**RPL15B – Large ribosomal subunit protein eL15y in Arabidopsis thaliana**

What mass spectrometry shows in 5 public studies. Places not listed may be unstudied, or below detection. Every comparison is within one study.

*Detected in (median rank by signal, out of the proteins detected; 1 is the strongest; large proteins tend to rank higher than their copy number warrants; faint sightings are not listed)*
- seed  rank 250 of 4600 (2 studies, 160 to 350)

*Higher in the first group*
- seeds of Arabidopsis thaliana Col-0 | 26 h vs 6 h after imbibition | 2.4× (n=3)
- seeds of Arabidopsis thaliana Col-0 | 48 h vs 26 h after imbibition | 1.7× (n=3)

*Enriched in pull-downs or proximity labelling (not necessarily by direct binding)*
- anti-GFP pull-downs from leaves of adult Arabidopsis thaliana plants inoculated with Pseudomonas syringae pv. tomato DC3000 hrcC- | YFP-RH3 pull-down vs untransformed control, Pst DC3000 hrcC- inoculated | 3.4× (n=3)
- anti-GFP pull-downs from leaves of adult Arabidopsis thaliana plants inoculated with Pseudomonas syringae pv. tomato DC3000 (HopZ1a) | YFP-RH3 pull-down vs untransformed control, Pst DC3000 (HopZ1a) inoculated | 3.1× (n=3)
- anti-HA immunoprecipitates from Arabidopsis thaliana seedlings | 3HA-FBW2 pull-down vs Col-0 control | quantified only in FBW2 bait (n=4)
- anti-HA immunoprecipitates from Arabidopsis thaliana seedlings | 3HA-FBW2 pull-down in ago1-27 mutant vs Col-0 control | quantified only in FBW2 in ago1-27 (n=4)
- immunoprecipitates from total extracts of Arabidopsis thaliana seedlings | RPL18 pull-down vs Col-0 control | quantified only in RPL18 IP (n=2)
- immunoprecipitates from mitochondria-enriched fractions of Arabidopsis thaliana seedlings | RPL18 pull-down vs Col-0 control | quantified only in RPL18 IP (n=2)